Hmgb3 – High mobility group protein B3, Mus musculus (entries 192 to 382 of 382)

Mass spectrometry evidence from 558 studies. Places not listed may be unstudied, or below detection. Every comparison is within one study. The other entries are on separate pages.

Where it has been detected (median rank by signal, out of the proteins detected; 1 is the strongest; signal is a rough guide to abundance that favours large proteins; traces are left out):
• liver sinusoidal endothelial cells | rank 2500 of 6500 (1 study)
• adipose tissue | rank 2500 of 6500 (1 study)
• hippocampal neurons | rank 2700 of 7300 (2 studies, 2600 to 2700)
• bone marrow-derived dendritic cells | rank 1600 of 2600 (1 study)
• cortex | rank 2600 of 6700 (1 study)
• liver | rank 2400 of 5600 (56 studies, middle half 2100 to 2900)
• pancreas | rank 2700 of 7400 (2 studies, 2100 to 3400)
• cecum | rank 2100 of 4200 (1 study)
• back skin | rank 1900 of 3600 (1 study)
• CT26 cells | rank 1500 of 2100 (1 study)
• gonadal white adipocytes | rank 2800 of 7600 (1 study)
• heart infarct border zone | rank 1700 of 2900 (1 study)
• kidney glomerulus | rank 3000 of 8800 (1 study)
• brainstem | rank 2300 of 5000 (2 studies, 1200 to 3400)
• proximal colon | rank 2500 of 5900 (1 study)
• NCU10K cells | rank 2000 of 3600 (1 study)
• peritoneal macrophages | rank 2700 of 6800 (1 study)
• striatum | rank 2600 of 6100 (6 studies, 2000 to 4900)
• B16 cells | rank 2500 of 5600 (1 study)
• right atrium | rank 2500 of 5500 (2 studies, 2100 to 2900)
• embryonic stem cells | rank 2400 of 5100 (22 studies, middle half 1800 to 3000)
• hippocampus | rank 2800 of 6600 (14 studies, middle half 1600 to 3300)
• KPK cells | rank 2100 of 3700 (1 study)
• cortico-hippocampal neurons | rank 2100 of 3800 (1 study)
• sciatic nerve | rank 2800 of 6400 (5 studies, 1500 to 4000)
• oocytes | rank 2400 of 4700 (2 studies)
• bone marrow inflammatory monocytes | rank 2900 of 6700 (1 study)
• fibroblasts | rank 2900 of 6400 (2 studies, 2400 to 3300)
• NSC-34 cells | rank 2800 of 6300 (1 study)
• visceral adipose tissue | rank 2900 of 6300 (2 studies, 2600 to 3100)
• brain | rank 2800 of 6000 (23 studies, middle half 1800 to 3200)
• AML cells | rank 2800 of 5600 (1 study)
• blood basophils | rank 2200 of 3700 (1 study)
• prefrontal cortex | rank 3000 of 6200 (3 studies, 2900 to 3300)
• peritoneal mast cells | rank 2600 of 4700 (1 study)
• mesangial cells | rank 2200 of 3500 (1 study)
• brain endothelial cells | rank 3000 of 6400 (2 studies, 2800 to 3300)
• ML-1 cells | rank 3200 of 7000 (1 study)
• ventral tegmental area | rank 2200 of 3200 (1 study)
• pancreatic islets | rank 3300 of 7200 (4 studies, 2800 to 5000)
• KP-1 cells | rank 2400 of 3600 (1 study)
• activated splenocytes | rank 2800 of 5000 (1 study)
• gastruloids | rank 2800 of 5000 (1 study)
• thoracic aorta | rank 3600 of 7900 (1 study)
• MIN6 cells | rank 3700 of 8300 (1 study)
• forebrain | rank 3500 of 7600 (1 study)
• corpus callosum | rank 2800 of 4500 (1 study)
• aorta | rank 2900 of 4800 (1 study)
• spinal cord macrophages | rank 3900 of 8400 (1 study)
• spinal cord | rank 3000 of 5100 (2 studies, 1400 to 4600)
• kidney tubules | rank 3300 of 6100 (2 studies, 3200 to 3400)
• colon epithelium (Mus musculus with Citrobacter rodentium) | rank 3400 of 6300 (1 study)
• LLC cells | rank 3200 of 5500 (1 study)
• N9 microglia | rank 3400 of 6300 (1 study)
• gonadal adipose tissue | rank 3500 of 6400 (1 study)
• subcutaneous white adipose tissue | rank 3400 of 6100 (3 studies, 2200 to 3600)
• late 1-cell embryo | rank 3300 of 5200 (2 studies, 3000 to 3600)
• cultured hippocampal neurons | rank 3000 of 4400 (1 study)
• hepatocytes | rank 4000 of 7600 (3 studies, 1000 to 4800)
• microglia | rank 3800 of 6000 (4 studies, 980 to 4800)
• diaphragm | rank 4100 of 6100 (1 study)
• cortical astrocytes | rank 4300 of 6500 (1 study)
• lung fibroblasts | rank 4500 of 7100 (1 study)
• thalamus | rank 5300 of 8800 (1 study)

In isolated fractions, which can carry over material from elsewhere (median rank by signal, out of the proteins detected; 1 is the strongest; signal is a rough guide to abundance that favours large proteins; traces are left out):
• cortical cultures, culture medium (Mus musculus with Human alphaherpesvirus 1) | rank 130 of 2600 (1 study)
• cortical cultures, culture medium | rank 160 of 2500 (1 study)
• retina outer nuclear layer, outer nuclear layer | rank 290 of 3200 (1 study)
• early differentiated embryonic stem cells, chromatin | rank 380 of 4200 (1 study)
• embryonic stem cells, chromatin | rank 390 of 4200 (3 studies, 84 to 1200)
• C2C12 cells, cytoplasm | rank 630 of 6900 (1 study)
• embryonic fibroblasts, chromatin gradient fraction 4 | rank 340 of 1900 (1 study)
• epiblast stem cells, chromatin | rank 590 of 4000 (1 study)
• frontal cortex, synaptosomes | rank 680 of 3000 (1 study)
• bone marrow neutrophils, neutrophil extracellular traps (Mus musculus with SFTS virus) | rank 810 of 4200 (1 study)
• cancer-associated fibroblasts, culture medium | rank 740 of 3400 (1 study)
• cortical neuron soma, soma | rank 980 of 5800 (1 study)
• bone marrow, cytoplasm | rank 1100 of 7300 (1 study)
• liver, mitochondria | rank 590 of 2000 (1 study)
• embryonic stem cells, nucleus | rank 970 of 5400 (2 studies, 910 to 1000)
• heart left ventricle, soluble fraction | rank 990 of 5500 (1 study)
• iKras PDAC cells, OOPS organic phase | rank 730 of 2800 (1 study)
• bone marrow neutrophils, neutrophil extracellular traps | rank 1000 of 4600 (1 study)
• embryonic stem cells, nuclear extract | rank 940 of 3800 (1 study)
• kidney, nuclear extract | rank 1600 of 7200 (1 study)
• brain microvessels, microvascular fragments | rank 2300 of 9100 (1 study)

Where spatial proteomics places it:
• chromatin | kidney, E14TG2a cells
• nuclear chromatin | E14TG2a cells

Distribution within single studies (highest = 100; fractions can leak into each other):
• left ventricle 100, right ventricle 86, left atrium 64, right atrium 42
• podocytes 100, glomerular endothelial cells 78, mesangial cells 35
• kidney 100, liver 63, brain 37
• thymus 100, spleen 47
• blastocyst 100, 8-cell embryo 69, morula 69, 4-cell embryo 51, down to MII oocytes 20
• BV-2 cells 100, microglia 10, cultured microglia 2
• cerebellum 100, cerebral cortex 29, hippocampus 26
• bone marrow 100, large intestine 90, spleen 88, kidney 85, down to skeletal muscle 27
• paw skin 100, dorsal root ganglion 67, sciatic nerve 30, dorsal spinal cord 16
• olfactory bulb 100, striatum 34, septum 30, tectum 29, down to cerebellum 17
• rod photoreceptors 100, retina 37, cone photoreceptors 28
• fractions of 4T1 cells: 2800 g pellet 100, large extracellular vesicles 82, small extracellular vesicles 73, blebbisomes 47

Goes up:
• Eif4a1 knockout vs wild type [splenic B cells from Cd23-cre mice activated for 24 h on CD40L-expressing feeder cells with IL-4]: 1.7-fold (n=3)
• smooth muscle Srf knockout vs Cre-negative control [whole aorta of Srf-floxed mice treated with tamoxifen]: 1.8-fold (n=6)
• quizartinib (24 h) vs untreated [mouse Ba/F3 cells expressing FLT3-ITD with the insertion in the tyrosine kinase domain]: 1.7-fold (n=4)
• blastocyst vs full-grown oocyte [blastocysts from C57BL/6J female x PWK/PhJ male mice, cultured in vitro from 8-cell embryos vs full-grown oocytes of C57BL/6J female mice]: quantified only in Blastocyst (n=2)
• NAE1 knockout vs wild type [activated CD8+ T cells from mice]: 2.8-fold (n=4)
• 2i + LIF medium vs serum + LIF medium [chromatin purified by SPACE from 46C mouse embryonic stem cells]: 2.7-fold (n=2)
• 48 h vs 0 h [mouse embryonic stem cell-derived gastruloids]: 1.7-fold (n=3)
• 72 h vs 0 h [mouse embryonic stem cell-derived gastruloids]: 2.3-fold (n=3)
• 96 h vs 0 h [mouse embryonic stem cell-derived gastruloids]: 4.6-fold (n=3)
• 120 h vs 0 h [mouse embryonic stem cell-derived gastruloids]: 5.9-fold (n=3)
• Lrrc58 siRNA B vs scramble siRNA [primary hepatocytes isolated from mouse liver, cultured]: 1.4-fold (n=5)
• LPS (6 h) vs untreated [immortalized mouse macrophages (wild type)]: 3.4-fold (n=3)
• LPS (6 h) vs untreated, in MARCKS knockout cells [immortalized mouse macrophages with CRISPR MARCKS knockout]: 5.7-fold (n=3)
• LPS (24 h) vs untreated, in MARCKS knockout cells [immortalized mouse macrophages with CRISPR MARCKS knockout]: 2.9-fold (n=3)
• unilateral ureteral obstruction vs sham operation [kidney of adult mice]: 3-fold (n=5)
• late 2-cell embryo vs late 1-cell embryo [mouse oocytes and preimplantation embryos]: 1.8-fold (n=3)
• CCl4 vs olive oil control [liver of male C57BL/6 mice]: 1.3-fold (n=3)
• Ndufs4 knockout vs non-targeting control [allograft tumors of mouse melanoma cells grown in C57BL/6 mice]: 1.4-fold (n=4)
• tirapazamine-resistant subline (kept in 5 µM tirapazamine) vs parental line [mouse MH22a hepatoma cells]: 1.5-fold (n=3)
• Erk1 R84S vs wild-type Erk1, day 3 [NIH3T3 mouse fibroblast stable clones expressing human Erk1]: 1.7-fold (n=3)
• day 3 vs day 1 after plating, Erk1 R84S [NIH3T3 mouse fibroblast stable clones expressing human Erk1]: 1.8-fold (n=3)
• round spermatids vs late diplotene spermatocytes [sorted male germ cells from mouse testis]: 2.2-fold (n=3)
• spared nerve injury vs sham surgery, 14 days after [sciatic nerve of 4-week-old male mice]: 1.6-fold (n=6)
• NHWD870 (4 mg/kg, 3 weeks) vs untreated [testis of six-week-old male C57 mice]: 1.5-fold (n=3)

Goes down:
• LPS + IL-4 stimulation vs naive [primary B cells from mouse lymph nodes, activated in culture]: 3.5-fold (n=3)
• activated vs naive [primary B cells from mouse lymph nodes]: 12-fold (n=3)
• anti-CD40 (40 h) vs naive [B cells purified from lymph nodes of adult C57BL/6 mice]: 2.2-fold (n=3)
• anti-CD40 + IL-4 (40 h) vs naive [B cells purified from lymph nodes of adult C57BL/6 mice]: 5.2-fold (n=3)
• anti-IgM (40 h) vs naive [B cells purified from lymph nodes of adult C57BL/6 mice]: 3.9-fold (n=3)
• anti-IgM + anti-CD40 (40 h) vs naive [B cells purified from lymph nodes of adult C57BL/6 mice]: 4.8-fold (n=3); this study has 2 more such comparisons
• FOXO inhibitor vs none, both with L-carnitine under mTOR inhibitor for 5 days [single pre-implantation mouse embryos]: 1.9-fold (n=5)
• Compound 27 Elovl1 inhibitor (5 days) vs vehicle [cytoplasmic fraction of bone marrow cells from INR leukemic mice co-cultured with bone marrow endothelial cells]: 1.8-fold (n=3)
• Compound 27 Elovl1 inhibitor (7 days) vs vehicle [membrane fraction of bone marrow cells from INR leukemic mice co-cultured with bone marrow endothelial cells]: 1.5-fold (n=3)
• 4 weeks vs 1 week of age [brain of C57BL/6J mice]: 3.9-fold (n=9)
• CD3/CD28 activation for 24 h vs non-stimulated, empty vector [primary CD4+ T cells from mice transduced with an empty vector]: 1.6-fold (n=4)
• CD3/CD28 activation for 48 h vs non-stimulated, empty vector [primary CD4+ T cells from mice transduced with an empty vector]: 2.3-fold (n=4)
• CD3/CD28 stimulation for 48 h vs not stimulated, Foxk1 knockout [CD8+ T cells from wild-type mice]: 1.7-fold (n=4)
• wild-type C. rodentium-attached cells (6 dpi) vs uninfected [EpCAM+ colonic epithelial cells sorted from distal colon of C57BL/6 mice]: 2.3-fold (n=3)
• CRM12 C. rodentium-attached cells (6 dpi) vs uninfected [EpCAM+ colonic epithelial cells sorted from distal colon of C57BL/6 mice]: 2.1-fold (n=3)
• C. rodentium-attached vs non-attached cells, wild-type infection at 6 dpi [EpCAM+ colonic epithelial cells sorted from distal colon of C57BL/6 mice]: 1.8-fold (n=3)
• C. rodentium-attached vs non-attached cells, CRM12 infection at 6 dpi [EpCAM+ colonic epithelial cells sorted from distal colon of C57BL/6 mice]: 1.6-fold (n=3)
• Beng50 vs untreated, wild-type cells [cultured mouse cells with wild-type ZNG1]: 1.5-fold (n=4)
• treated vs untreated [distal colon of mice]: 1.5-fold (n=8)
• CYLD-deficient vs wild-type, day 3 of reprogramming [mouse embryonic fibroblasts and early iPSC colonies during reprogramming with Yamanaka factors]: 2.5-fold (n=3)
• CYLD-deficient vs wild-type, day 4 of reprogramming [mouse embryonic fibroblasts and early iPSC colonies during reprogramming with Yamanaka factors]: 1.9-fold (n=3)
• 2iL to serum/LIF for 3 days vs 2iL [mouse E14Tg2a embryonic stem cells]: 2-fold (n=3)
• XO vs XX wild type [female 1.8 XX mouse embryonic stem cells]: 2.2-fold (n=6)
• Ctu1 knockout vs control, both with 50 nM rapamycin [mouse EPP2 pancreatic cancer cells with doxycycline-induced Cas9]: 1.6-fold (n=5)
• 50 nM rapamycin (40 h) vs DMSO in Ctu1 knockout cells [mouse EPP2 pancreatic cancer cells with doxycycline-induced Cas9]: 1.5-fold (n=5)
• heterozygous Chchd10 mutant knock-in vs wild type [heart tissue of mice]: 1.3-fold (n=4)
• day 4 neutrophils vs day 0 progenitors, control cells [neutrophils differentiated from mouse Hoxb8 cells for 4 days vs mouse Hoxb8 cell-derived progenitors, before differentiation]: 2.8-fold (n=3)
• differentiated enterocyte-like state (Wnt inhibition with IWP-2) vs crypt-like state (Wnt stimulation with CHIR99021) [mini-gut organoids grown from mouse Lgr5+ intestinal stem cells in Matrigel]: 2-fold (n=3)
• differentiated (Wnt inhibition, IWP-2) vs crypt-like (Wnt stimulation, CHIR99021) [mini-gut organoids grown in Matrigel from mouse Lgr5+ intestinal stem cells]: 2-fold (n=3)
• 4 weeks vs 1 week of age [kidney of C57BL/6J mice]: 2.1-fold (n=10)
• old (20 months) vs young (3 months) [left atrium of male C57BL/6J mice]: 1.7-fold (n=5)
• 4 weeks vs 1 week of age [liver of C57BL/6J mice]: 1.7-fold (n=10)
• hepatocyte-specific Atg7 knockout vs control [cytoplasmic fraction of livers from 3-month-old C57BL/6 mice]: 1.8-fold
• high-fat diet vs low-fat diet [liver of mice]: 1.5-fold (n=5)
• osmotic stress (sucrose 450 mosm/L, 24 h) vs control medium, both mock transfected [mouse embryonic fibroblast (MEF) cells]: 2.3-fold (n=5)
• osmotic stress (sucrose 450 mosm/L, 24 h) vs control medium, both Bpgm knockdown [mouse embryonic fibroblast (MEF) cells]: 1.8-fold (n=5)
• lean-mouse adipocyte EVs (ultracentrifugation) vs vehicle [SILAC heavy-labelled mouse MIN6 insulinoma cells]: 1.7-fold (n=4)
• Mettl9 knockout vs wild type [neural stem cells differentiated in culture from mouse E14 embryonic stem cells]: 1.8-fold (n=3)
• valinomycin vs vehicle [mouse NIH-3T3 fibroblasts]: 1.9-fold (n=3)
• postnatal day 5 vs day 2 [oocytes isolated from mouse ovaries]: 2.5-fold (n=6)
• AdipoR1 knockout vs wild type [neural retina of mice]: 1.7-fold (n=6)
• rd10 retinal degeneration vs wild type [retinas of young adult C57BL/6J mice raised in the dark until P28 then in cyclic light]: 1.8-fold (n=6)
• old (20 months) vs young (3 months) [right ventricle of male C57BL/6J mice]: 1.9-fold (n=5)
• 14-week-old vs 4-week-old females [sciatic nerve of C57BL/6J mice]: 1.8-fold (n=3)
• imiquimod with vehicle gel vs vehicle gel only [back skin of adult mice]: 1.5-fold (n=6)
• dietary restriction vs ad libitum feeding [small intestinal crypts of young mice]: 1.7-fold (n=4)
• early pachytene vs zygotene spermatocytes [sorted male germ cells from mouse testis]: 1.5-fold (n=3)
• 4 weeks vs 1 week of age [spleen of C57BL/6J mice]: 2.3-fold (n=10)
• 8 weeks vs 4 weeks of age [spleen of C57BL/6J mice]: 1.7-fold (n=10)
• hypoxia vs normoxia, wild type [murine T cells]: 1.6-fold (n=4)

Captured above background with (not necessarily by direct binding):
• EdU pulse-chase (2 h) vs DMSO control with 2 h chase [streptavidin pull-downs of EdU-labelled DNA-bound proteins from murine polyomavirus-infected C57 mouse embryonic fibroblasts]: 5.3-fold (n=5)
• Foxl2 ChIP-SICAP vs no-antibody control [ovaries of adult mice, chromatin pull-downs]: quantified only in Foxl2 ChIP (n=2)

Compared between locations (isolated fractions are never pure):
• brain capillary fraction vs whole brain lysate [Mus musculus]: 2.7-fold lower (n=4)
• cerebellum vs frontal cortex [Mus musculus]: 1.7-fold lower (n=8)
• GFP-positive interneurons vs GFP-negative cells, both from sham mice [Mus musculus]: 8.4-fold higher (n=6)
• dorsal spinal cord vs dorsal root ganglia [Mus musculus]: 4.1-fold lower (n=6)
• BFP-positive vs reporter-negative cells [FACS-sorted cells from mouse embryonic stem cell-derived gastruloids]: 2.1-fold lower (n=3)
• kidney vs brain [Mus musculus]: 2.7-fold higher (n=2)
• kidney vs brain [Mus musculus]: 1.4-fold higher (n=2)
• kidney vs liver, ZT7 [Mus musculus nuclear extract]: 2-fold higher (n=3)
• left atrium vs left ventricle [heart tissue of mice]: 1.5-fold lower (n=3)
• liver vs brain [Mus musculus]: 1.7-fold higher (n=2)
• mesangial cells vs endothelial cells [Mus musculus]: 2.2-fold lower (n=5)
• nucleus vs whole cell input [mouse neural stem cells]: 1.6-fold higher (n=4)
• outer nuclear layer vs photoreceptor segments, in control mice [Mus musculus]: 12-fold higher (n=6)
• right atrium vs right ventricle [heart tissue of mice]: 1.8-fold lower (n=3)
• CD8+ vs CD4+ T-cell blast lysate [Mus musculus T-cell blasts]: 1.8-fold lower (n=3)
• thymus vs spleen [Mus musculus]: 1.9-fold higher (n=3)